PDCD10, Programmed cell death protein 10, Gallus gallus

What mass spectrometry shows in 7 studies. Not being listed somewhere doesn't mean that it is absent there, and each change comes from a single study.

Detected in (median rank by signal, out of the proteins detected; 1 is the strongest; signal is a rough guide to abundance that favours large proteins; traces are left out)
liver	no. 880 of 5300 (1 study)
midbrain	no. 1200 of 5800 (1 study)
DF-1 cells (Gallus gallus with Infectious bursal disease virus)	no. 1100 of 2900 (1 study)
DT40 cells	no. 1500 of 5100 (2 studies, 1400 to 1600)
brain	no. 1800 of 6300 (1 study)
DF-1 cells	no. 1400 of 2800 (1 study)

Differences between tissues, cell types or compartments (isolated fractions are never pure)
Gallus gallus embryo cells; migrasomes (trypsin) vs cell body: 1.5× lower (n=2)